# rpsS, Small ribosomal subunit protein uS19, Klebsiella pneumoniae

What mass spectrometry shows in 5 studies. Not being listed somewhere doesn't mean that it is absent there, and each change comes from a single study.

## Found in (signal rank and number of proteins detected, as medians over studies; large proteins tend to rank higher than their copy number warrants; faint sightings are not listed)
cultured cells	#120 of 1700 (5 studies, 100 to 290)

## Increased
lyophilized vs flash-frozen cell pellets before bead-beating [cultured Klebsiella pneumoniae multi-drug resistant clinical isolate KC32 cells grown in LB broth]: 3.3x (n=5)
lyophilized vs flash-frozen cell pellets before bead-beating [cultured Klebsiella pneumoniae multi-drug resistant clinical isolate KC89 cells grown in LB broth]: 3.5x (n=3)